yellow-b Protein yellow in Drosophila melanogaster

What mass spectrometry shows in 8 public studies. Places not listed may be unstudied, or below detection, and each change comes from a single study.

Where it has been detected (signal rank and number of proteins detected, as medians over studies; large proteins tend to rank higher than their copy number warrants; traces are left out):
  trachea; rank 420 of 700 (1 study)
  prepupa; rank 1700 of 6900 (1 study)
  head; rank 1600 of 5300 (3 studies, 1200 to 2000)
  female reproductive tract; rank 920 of 1700 (1 study)
  larva; rank 2300 of 5100 (2 studies, 1600 to 3000)

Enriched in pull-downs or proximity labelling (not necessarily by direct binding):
  detour:GFP pull-down vs GFP alone — anti-GFP pull-downs from Drosophila S2 cells vs anti-GFP pull-downs from Drosophila S2 cells expressing GFP — quantified only in detour:GFP (n=3)